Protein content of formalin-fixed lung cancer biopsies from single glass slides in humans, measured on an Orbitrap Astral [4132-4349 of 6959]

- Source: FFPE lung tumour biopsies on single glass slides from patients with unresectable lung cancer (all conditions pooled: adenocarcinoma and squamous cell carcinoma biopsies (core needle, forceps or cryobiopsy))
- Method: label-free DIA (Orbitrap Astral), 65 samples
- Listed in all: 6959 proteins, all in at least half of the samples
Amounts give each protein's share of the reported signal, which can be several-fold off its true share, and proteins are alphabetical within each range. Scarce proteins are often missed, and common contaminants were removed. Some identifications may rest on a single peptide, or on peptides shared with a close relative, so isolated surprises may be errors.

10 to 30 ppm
- AAAS
- ABI3BP
- ACSL4
- ACSL5
- ACTR10
- ADA2
- ADGRE5
- ADNP
- AEBP2
- ALG11
- ALG8
- ANLN
- APOBEC3G
- APOL3
- ARID1A
- ARL15
- ATE1
- ATG4B
- ATP9A
- BABAM2
- BCAR1
- BLOC1S4
- BSDC1
- C1orf122
- C1QTNF5
- C6orf47
- CADM1
- CAPN7
- CASP6
- CASP7
- CAV2
- CBX8
- CD248
- CD8A
- CDC40
- CDC42EP4
- CDH5
- CDK5
- CHCHD4
- CLIC6
- CLN5
- CLNS1A
- CNOT10
- COBLL1
- COG1
- CPM
- CPN2
- CREBBP
- CSNK2A2
- CTTNBP2NL
- CUL4A
- DCTN5
- DCUN1D5
- DDX56
- DHTKD1
- DHX38
- DIAPH2
- DMAC2L
- DNALI1
- DOCK9
- DRAP1
- EGLN1
- EIF4G3
- EML1
- ERC1
- EXOC2
- EXOC3L4
- FILIP1L
- FMO3
- FOLR2
- FUT8
- GATB
- GIMAP7
- GNG7
- GNPTG
- GTF2A2
- GTF3C3
- HBS1L
- HECTD3
- HELZ2
- HLA-DMB
- HMGN1
- HSPA13
- IGFALS
- IGHV2-26
- IGLV2-8
- IMPACT
- INTS10
- ISCA2
- ITIH5
- KIAA1143
- KLC3
- KXD1
- LAS1L
- LIG3
- LOXL1
- LPA
- LRSAM1
- MAP4K4
- MEAK7
- METTL1
- MFN1
- MFSD6
- MICALL1
- MMGT1
- MMP23B
- MON2
- MPHOSPH6
- MPHOSPH8
- MRPL40
- MRPL41
- MYO18B
- NAAA
- NAB2
- NAXD
- NBN
- NDC1
- NECTIN1
- NECTIN4
- NEFL
- NF1
- NGLY1
- NRBP1
- NUDT19
- NUFIP2
- OSBPL9
- PAAF1
- PADI4
- PARD3
- PARP14
- PDPK1
- PELO
- PEX19
- PHF2
- PHKB
- PIBF1
- PITPNM1
- PKP4
- PLA2G4A
- PLD1
- PLXNC1
- PNPLA6
- POLB
- POLR2I
- POLR2L
- PRB1
- PRPSAP1
- QPCTL
- RAB11FIP5
- RABIF
- RALGAPB
- RBM12B
- RBP4
- RCOR1
- RCOR3
- RFC5
- RNF20
- RNF40
- RPP38
- RPRD1A
- RRM1
- RRP1B
- RSF1
- RTF2
- RUNX3
- SCO2
- SELENOK
- SELENOT
- SERINC5
- SETD7
- SIGLEC1
- SLC12A2
- SMAD3
- SMC5
- SMNDC1
- SOAT1
- SPIN1
- STK17A
- STX17
- SUGP1
- TBC1D23
- TBCD
- TBCEL
- TGOLN2
- THBS3
- THOC6
- TLN2
- TMEM263
- TNFAIP8
- TNFAIP8L2
- TNRC18
- TPRKB
- TRIM56
- TRRAP
- UAP1L1
- UBASH3B
- UBE2R2
- UBFD1
- UTP11
- VANGL1
- VPS41
- VPS51
- VPS72
- WARS2
- WASHC5
- WDR37
- WDR44
- WDR91
- WFDC12
- WIZ
- WTAP
- XPC
- YIPF5
- YTHDF1
- ZCRB1
- ZNF598
- ZPR1
- ZZEF1